Title: CHLRE_17g715300v5 – Polycystin cation channel PKD1/PKD2 domain-containing protein in Chlamydomonas reinhardtii

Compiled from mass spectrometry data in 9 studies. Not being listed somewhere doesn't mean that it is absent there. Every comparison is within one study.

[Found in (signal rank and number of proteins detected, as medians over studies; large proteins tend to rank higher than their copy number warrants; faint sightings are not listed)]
cultured cells: rank 1800 of 3000 (6 studies, 1300 to 3900)

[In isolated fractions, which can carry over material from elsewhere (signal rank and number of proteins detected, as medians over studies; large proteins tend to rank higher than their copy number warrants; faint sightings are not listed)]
cultured cells, extracellular vesicles: rank 16 of 1400 (1 study)
cultured cells, cilia: rank 70 of 820 (1 study)
cilia: rank 150 of 1100 (1 study)